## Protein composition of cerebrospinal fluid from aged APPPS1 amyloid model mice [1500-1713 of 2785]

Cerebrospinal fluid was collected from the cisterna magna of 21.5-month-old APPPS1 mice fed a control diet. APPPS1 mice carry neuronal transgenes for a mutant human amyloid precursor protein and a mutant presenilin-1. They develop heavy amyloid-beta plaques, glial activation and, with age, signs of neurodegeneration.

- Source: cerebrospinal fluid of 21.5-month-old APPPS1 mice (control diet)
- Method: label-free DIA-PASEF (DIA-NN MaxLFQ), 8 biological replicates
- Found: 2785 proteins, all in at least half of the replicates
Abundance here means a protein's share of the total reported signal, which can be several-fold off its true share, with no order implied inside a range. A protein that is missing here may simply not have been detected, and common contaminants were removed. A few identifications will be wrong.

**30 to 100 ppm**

| gene name | accession | description |
| --- | --- | --- |
| Abce1 | P61222 | ATP-binding cassette sub-family E member 1 |
| Acaa2 | Q8BWT1 | 3-ketoacyl-CoA thiolase, mitochondrial |
| Acsm2 | Q8K0L3 | Acyl-coenzyme A synthetase ACSM2, mitochondrial |
| Adam10 | O35598 | Disintegrin and metalloproteinase domain-containing protein 10 |
| Adamtsl1 | Q8BLI0 | ADAMTS-like protein 1 |
| Adi1 | Q99JT9 | Acireductone dioxygenase |
| Afdn | Q9QZQ1 | Afadin |
| Aimp1 | P31230 | Aminoacyl tRNA synthase complex-interacting multifunctional protein 1 |
| Akr1c13 | Q8VC28 | Aldo-keto reductase family 1 member C13 |
| Amy2a5 | P00688 | Pancreatic alpha-amylase 2a5 |
| Ap1g1 | P22892 | AP-1 complex subunit gamma-1 |
| Apip | Q9WVQ5 | Methylthioribulose-1-phosphate dehydratase |
| Apoc3 | P33622 | Apolipoprotein C-III |
| Arhgap1 | Q5FWK3 | Rho GTPase-activating protein 1 |
| Arpc5 | Q9CPW4 | Actin-related protein 2/3 complex subunit 5 |
| Arpin | Q9D0A3 | Arpin |
| Arrb1 | Q8BWG8 | Beta-arrestin-1 |
| Aspn | Q99MQ4 | Asporin |
| Atxn10 | P28658 | Ataxin-10 |
| B3GNT2 | Q9Z222 | N-acetyllactosaminide beta-1,3-N-acetylglucosaminyltransferase 2 |
| Bag3 | Q9JLV1 | BAG family molecular chaperone regulator 3 |
| Bcam | Q9R069 | Basal cell adhesion molecule |
| Bmp1 | P98063 | Bone morphogenetic protein 1 |
| Bzw1 | Q9CQC6 | eIF5-mimic protein 2 |
| C1qtnf4 | Q8R066 | Complement C1q tumor necrosis factor-related protein 4 |
| Ca13 | Q9D6N1 | Carbonic anhydrase 13 |
| Capn1 | O35350 | Calpain-1 catalytic subunit |
| Casp3 | P70677 | Caspase-3 |
| Cast | P51125 | Calpastatin |
| Cavin1 | O54724 | Caveolae-associated protein 1 |
| Cbln1 | Q9R171 | Cerebellin-1 |
| Ccl9 | P51670 | C-C motif chemokine 9 |
| Cct2 | P80314 | T-complex protein 1 subunit beta |
| Cct7 | P80313 | T-complex protein 1 subunit eta |
| Cfhr4 | E9Q8B5 | Complement factor H-related 4 |
| Chrd | Q9Z0E2 | Chordin |
| Cnn3 | Q9DAW9 | Calponin-3 |
| Cnpy2 | Q9QXT0 | Protein canopy homolog 2 |
| Col12a1 | Q60847 | Collagen alpha-1(XII) chain |
| Col4a2 | P08122 | Collagen alpha-2(IV) chain |
| Col5a1 | O88207 | Collagen alpha-1(V) chain |
| Cops3 | O88543 | COP9 signalosome complex subunit 3 |
| Crkl | P47941 | Crk-like protein |
| Ctps1 | P70698 | CTP synthase 1 |
| Ctsf | Q9R013 | Cathepsin F |
| Cyb5a | P56395 | Cytochrome b5 |
| Dab2 | P98078 | Disabled homolog 2 |
| Dctn1 | O08788 | Dynactin subunit 1 |
| Ddr1 | Q03146 | Epithelial discoidin domain-containing receptor 1 |
| Ddx1 | Q91VR5 | ATP-dependent RNA helicase DDX1 |
| Ddx19a | Q61655 | ATP-dependent RNA helicase DDX19A |
| Decr1 | Q9CQ62 | 2,4-dienoyl-CoA reductase [(3E)-enoyl-CoA-producing], mitochondrial |
| Denr | Q9CQJ6 | Density-regulated protein |
| Dlk2 | Q8K1E3 | Protein delta homolog 2 |
| Dmp1 | O55188 | Dentin matrix acidic phosphoprotein 1 |
| Dpp4 | P28843 | Dipeptidyl peptidase 4 |
| Dpp6 | Q9Z218 | A-type potassium channel modulatory protein DPP6 |
| Dync1li2 | Q6PDL0 | Cytoplasmic dynein 1 light intermediate chain 2 |
| Ecm2 | Q5FW85 | Extracellular matrix protein 2 |
| Eea1 | Q8BL66 | Early endosome antigen 1 |
| Efnb1 | P52795 | Ephrin-B1 |
| Ehd2 | Q8BH64 | EH domain-containing protein 2 |
| Eif2s3x/Eif2s3y | Q9Z0N1 | Eukaryotic translation initiation factor 2 subunit 3, X-linked |
| Eif3a | P23116 | Eukaryotic translation initiation factor 3 subunit A |
| Eif3b | Q8JZQ9 | Eukaryotic translation initiation factor 3 subunit B |
| Eif3d | O70194 | Eukaryotic translation initiation factor 3 subunit D |
| Eif4b | Q8BGD9 | Eukaryotic translation initiation factor 4B |
| Enpp4 | Q8BTJ4 | Bis(5'-adenosyl)-triphosphatase enpp4 |
| Ephb4 | P54761 | Ephrin type-B receptor 4 |
| Ephb6 | O08644 | Ephrin type-B receptor 6 |
| Ephx1 | Q9D379 | Epoxide hydrolase 1 |
| Erp29 | P57759 | Endoplasmic reticulum resident protein 29 |
| Erp44 | Q9D1Q6 | Endoplasmic reticulum resident protein 44 |
| Esm1 | Q9QYY7 | Endothelial cell-specific molecule 1 |
| Etf1 | Q8BWY3 | Eukaryotic peptide chain release factor subunit 1 |
| Farsb | Q9WUA2 | Phenylalanine--tRNA ligase beta subunit |
| Fbln7 | Q501P1 | Fibulin-7 |
| Fnta | Q61239 | Protein farnesyltransferase/geranylgeranyltransferase type-1 subunit alpha |
| Fstl5 | Q8BFR2 | Follistatin-related protein 5 |
| Fuca2 | Q99KR8 | Plasma alpha-L-fucosidase |
| Fut11 | Q8BHC9 | GDP-fucose protein O-fucosyltransferase 4 |
| Galnt10 | Q6P9S7 | Polypeptide N-acetylgalactosaminyltransferase 10 |
| Gatd3 | Q9D172 | Glutamine amidotransferase-like class 1 domain-containing protein 3, mitochondrial |
| Gbe1 | Q9D6Y9 | 1,4-alpha-glucan-branching enzyme |
| Gfra1 | P97785 | GDNF family receptor alpha-1 |
| Glg1 | Q61543 | Golgi apparatus protein 1 |
| Gm5938 | A2AEN9 | Predicted gene 5938 |
| Gmps | Q3THK7 | GMP synthase [glutamine-hydrolyzing] |
| Gnai2 | P08752 | Guanine nucleotide-binding protein G(i) subunit alpha-2 |
| Golm2 | Q6P2L7 | Protein GOLM2 |
| Gpc5 | Q8CAL5 | Glypican-5 |
| Gpd1 | P13707 | Glycerol-3-phosphate dehydrogenase [NAD(+)], cytoplasmic |
| Gpx4 | O70325 | Phospholipid hydroperoxide glutathione peroxidase GPX4 |
| Gsdmd | Q9D8T2 | Gasdermin-D |
| Hmgn5 | Q9JL35 | High mobility group nucleosome-binding domain-containing protein 5 |
| Hnrnpl | Q8R081 | Heterogeneous nuclear ribonucleoprotein L |
| Hspa4l | P48722 | Heat shock 70 kDa protein 4L |
| Hspa9 | P38647 | Stress-70 protein, mitochondrial |
| Icam5 | Q60625 | Intercellular adhesion molecule 5 |
| Idua | P48441 | Alpha-L-iduronidase |
| Ighv1-18 | A0A075B5U4 | Immunoglobulin heavy variable V1-18 |
| Ighv1-20 | A0A075B5U6 | Immunoglobulin heavy variable V1-20 |
| Impdh2 | P24547 | Inosine-5'-monophosphate dehydrogenase 2 |
| Isoc1 | Q91V64 | Isochorismatase domain-containing protein 1 |
| Kank2 | Q8BX02 | KN motif and ankyrin repeat domain-containing protein 2 |
| Kars1 | Q99MN1 | Lysine--tRNA ligase |
| Klc1 | O88447 | Kinesin light chain 1 |
| Ldlr | P35951 | Low-density lipoprotein receptor |
| Lgals9 | O08573 | Galectin-9 |
| Lgi3 | Q8K406 | Leucine-rich repeat LGI family member 3 |
| Lin7c | O88952 | Protein lin-7 homolog C |
| Loxl3 | Q9Z175 | Lysyl oxidase homolog 3 |
| Lpp | Q8BFW7 | Lipoma-preferred partner homolog |
| Ltbp1 | Q8CG19 | Latent-transforming growth factor beta-binding protein 1 |
| Lxn | P70202 | Latexin |
| Man2c1 | Q91W89 | Alpha-mannosidase 2C1 |
| Mapkapk2 | P49138 | MAP kinase-activated protein kinase 2 |
| Marcksl1 | P28667 | MARCKS-related protein |
| Mat2b | Q99LB6 | Methionine adenosyltransferase 2 subunit beta |
| Mbl2 | P41317 | Mannose-binding protein C |
| Mcts1 | Q9DB27 | Malignant T-cell-amplified sequence 1 |
| Memo1 | Q91VH6 | Protein MEMO1 |
| Mien1 | Q9CQ86 | Migration and invasion enhancer 1 |
| Mob4 | Q6PEB6 | MOB-like protein phocein |
| Mri1 | Q9CQT1 | Methylthioribose-1-phosphate isomerase |
| Mug2 | P28666 | Murinoglobulin-2 |
| Naaa | Q9D7V9 | N-acylethanolamine-hydrolyzing acid amidase |
| Nae1 | Q8VBW6 | NEDD8-activating enzyme E1 regulatory subunit |
| Napa | Q9DB05 | Alpha-soluble NSF attachment protein |
| Nif3l1 | Q9EQ80 | NIF3-like protein 1 |
| Nlgn3 | Q8BYM5 | Neuroligin-3 |
| Npepl1 | Q6NSR8 | Probable aminopeptidase NPEPL1 |
| Nrdc | Q8BHG1 | Nardilysin |
| Obp1b | A2AEP0 | Odorant-binding protein 1b |
| Ogfr | Q99PG2 | Opioid growth factor receptor |
| Ola1 | Q9CZ30 | Obg-like ATPase 1 |
| Ostf1 | Q62422 | Osteoclast-stimulating factor 1 |
| Oxct1 | Q9D0K2 | Succinyl-CoA:3-ketoacid coenzyme A transferase 1, mitochondrial |
| Oxsr1 | Q6P9R2 | Serine/threonine-protein kinase OSR1 |
| Pak2 | Q8CIN4 | Serine/threonine-protein kinase PAK 2 |
| Pals2 | Q9JLB0 | Protein PALS2 |
| Pamr1 | Q8BU25 | Inactive serine protease PAMR1 |
| Papln | Q9EPX2 | Papilin |
| Pcdh8 | Q7TSK3 | Protocadherin-8 |
| Pdlim5 | Q8CI51 | PDZ and LIM domain protein 5 |
| Pkp1 | P97350 | Plakophilin-1 |
| Plekhb1 | Q9QYE9 | Pleckstrin homology domain-containing family B member 1 |
| Ppp1cc | P63087 | Serine/threonine-protein phosphatase PP1-gamma catalytic subunit |
| Prps2 | Q9CS42 | Ribose-phosphate pyrophosphokinase 2 |
| Psmb3 | Q9R1P1 | Proteasome subunit beta type-3 |
| Psmc1 | P62192 | 26S proteasome regulatory subunit 4 |
| Psmc2 | P46471 | 26S proteasome regulatory subunit 7 |
| Psmc5 | P62196 | 26S proteasome regulatory subunit 8 |
| Psmc6 | P62334 | 26S proteasome regulatory subunit 10B |
| Psmd4 | O35226 | 26S proteasome non-ATPase regulatory subunit 4 |
| Psmd6 | Q99JI4 | 26S proteasome non-ATPase regulatory subunit 6 |
| Purb | O35295 | Transcriptional regulator protein Pur-beta |
| Rad23a | P54726 | UV excision repair protein RAD23 homolog A |
| Rars1 | Q9D0I9 | Arginine--tRNA ligase, cytoplasmic |
| Rbm3 | O89086 | RNA-binding protein 3 |
| Rcn1 | Q05186 | Reticulocalbin-1 |
| Reck | Q9Z0J1 | Reversion-inducing cysteine-rich protein with Kazal motifs |
| Rpl21 | O09167 | Large ribosomal subunit protein eL21 |
| Rpl36a | P83882 | Large ribosomal subunit protein eL42 |
| Rps16 | P14131 | Small ribosomal subunit protein uS9 |
| Rps21 | Q9CQR2 | Small ribosomal subunit protein eS21 |
| Rtn1 | Q8K0T0 | Reticulon-1 |
| Ruvbl2 | Q9WTM5 | RuvB-like 2 |
| Scpep1 | Q920A5 | Retinoid-inducible serine carboxypeptidase |
| Scube2 | Q9JJS0 | Signal peptide, CUB and EGF-like domain-containing protein 2 |
| Sdhb | Q9CQA3 | Succinate dehydrogenase [ubiquinone] iron-sulfur subunit, mitochondrial |
| Sec13 | Q9D1M0 | Protein SEC13 homolog |
| Serpinb6c | W4VSP4 | Serine (or cysteine) peptidase inhibitor, clade B, member 6c |
| Sfn | O70456 | 14-3-3 protein sigma |
| Shfl | Q8CAK3 | Shiftless antiviral inhibitor of ribosomal frameshifting protein homolog |
| Slc12a2 | P55012 | Solute carrier family 12 member 2 |
| Slc12a5 | Q91V14 | Solute carrier family 12 member 5 |
| Slc6a13 | P31649 | Sodium- and chloride-dependent GABA transporter 2 |
| Snx3 | O70492 | Sorting nexin-3 |
| Sorbs1 | Q62417 | Sorbin and SH3 domain-containing protein 1 |
| Spint1 | Q9R097 | Kunitz-type protease inhibitor 1 |
| Srsf1 | Q6PDM2 | Serine/arginine-rich splicing factor 1 |
| Srsf2 | Q62093 | Serine/arginine-rich splicing factor 2 |
| Ssb | P32067 | Lupus La protein homolog |
| St8sia1 | Q64687 | Alpha-N-acetylneuraminide alpha-2,8-sialyltransferase |
| Stat2 | Q9WVL2 | Signal transducer and activator of transcription 2 |
| Stk39 | Q9Z1W9 | STE20/SPS1-related proline-alanine-rich protein kinase |
| Strap | Q9Z1Z2 | Serine-threonine kinase receptor-associated protein |
| Stx7 | O70439 | Syntaxin-7 |
| Sulf2 | Q8CFG0 | Extracellular sulfatase Sulf-2 |
| Svs5 | P30933 | Seminal vesicle secretory protein 5 |
| Swap70 | Q6A028 | Switch-associated protein 70 |
| Syncrip | Q7TMK9 | Heterogeneous nuclear ribonucleoprotein Q |
| Tceal5 | Q8CCT4 | Transcription elongation factor A protein-like 5 |
| Tgtp2/Tgtp1 | Q3T9E4 | T-cell-specific guanine nucleotide triphosphate-binding protein 2 |
| Tmeff2 | Q9QYM9 | Tomoregulin-2 |
| Tmod3 | Q9JHJ0 | Tropomodulin-3 |
| Tnc | Q80YX1 | Tenascin |
| Trappc3 | O55013 | Trafficking protein particle complex subunit 3 |
| Twf1 | Q91YR1 | Twinfilin-1 |
| Twsg1 | Q9EP52 | Twisted gastrulation protein homolog 1 |
| Txndc5 | Q91W90 | Thioredoxin domain-containing protein 5 |
| Uba7 | Q9DBK7 | Ubiquitin-like modifier-activating enzyme 7 |
| Ubqln1 | Q8R317 | Ubiquilin-1 |
| Ubr4 | A2AN08 | E3 ubiquitin-protein ligase UBR4 |
| Ufc1 | Q9CR09 | Ubiquitin-fold modifier-conjugating enzyme 1 |
| Ugdh | O70475 | UDP-glucose 6-dehydrogenase |
| Unc5c | O08747 | Netrin receptor UNC5C |
| Usp9x | P70398 | Ubiquitin carboxyl-terminal hydrolase 9X |
| Vwa7 | Q9JHA8 | von Willebrand factor A domain-containing protein 7 |
| Wnk1 | P83741 | Serine/threonine-protein kinase WNK1 |
| Wscd1 | Q80XH4 | Sialate:O-sulfotransferase 1 |
| Xpnpep1 | Q6P1B1 | Xaa-Pro aminopeptidase 1 |
| Xpo1 | Q6P5F9 | Exportin-1 |